Homo sapiens HEL-S-276 Proteasome subunit alpha type [A0A0K0K1K4]

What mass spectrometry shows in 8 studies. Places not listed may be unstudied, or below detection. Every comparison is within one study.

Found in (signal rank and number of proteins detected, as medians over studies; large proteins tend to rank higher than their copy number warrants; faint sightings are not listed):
* hTERT-BJ-5ta fibroblasts	rank 220 of 2300 (1 study)
* coronary artery smooth muscle cells	rank 330 of 3600 (2 studies, 320 to 340)
* T2 cells	rank 440 of 4700 (1 study)
* liver microtissues	rank 360 of 1300 (1 study)
* craniopharyngioma	rank 850 of 5300 (1 study)
* blood platelets	rank 1700 of 4100 (1 study)

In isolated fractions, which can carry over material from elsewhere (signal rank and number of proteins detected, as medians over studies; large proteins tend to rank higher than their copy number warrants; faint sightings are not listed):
* Man-13 embryonic stem cells, culture medium	rank 420 of 2300 (1 study)